## dcd, dCTP deaminase, Pseudomonas aeruginosa

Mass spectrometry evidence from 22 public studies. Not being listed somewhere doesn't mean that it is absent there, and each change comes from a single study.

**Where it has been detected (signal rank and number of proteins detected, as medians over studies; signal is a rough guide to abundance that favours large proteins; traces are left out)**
* pellicle biofilm — no. 390 of 1800 (1 study)
* intracellular in epithelial cells (Pseudomonas aeruginosa with Homo sapiens) — no. 730 of 4200 (1 study)
* cultured cells (Pseudomonas aeruginosa with Pseudomonas phage WCHPA-P1) — no. 710 of 3400 (1 study)
* cultured cells — no. 700 of 2700 (17 studies, middle half 530 to 1000)
* cultured cells (Pseudomonas aeruginosa with Pseudomonas phage phiKZ) — no. 790 of 3000 (2 studies, 260 to 1300)

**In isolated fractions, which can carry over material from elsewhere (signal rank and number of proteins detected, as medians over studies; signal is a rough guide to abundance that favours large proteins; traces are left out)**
* cultured cells, soluble fraction — no. 300 of 2200 (1 study)
* cultured cells, extracellular vesicles — no. 540 of 1800 (1 study)
* cultured cells, membranes — no. 940 of 3600 (1 study)

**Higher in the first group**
* Pseudomonas aeruginosa cultured in LB medium to early stationary phase | oxaborole-resistant mutant 7 vs wild type | 1.5x (n=4)
* Pseudomonas aeruginosa cultured in LB medium to early stationary phase | oxaborole-resistant mutant 11 vs wild type | 1.5x (n=4)

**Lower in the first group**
* Pseudomonas aeruginosa clinical isolate LESB58 grown in cation-adjusted Mueller-Hinton broth | carbenicillin (4 h) vs untreated 4 h control | 1.8x (n=4)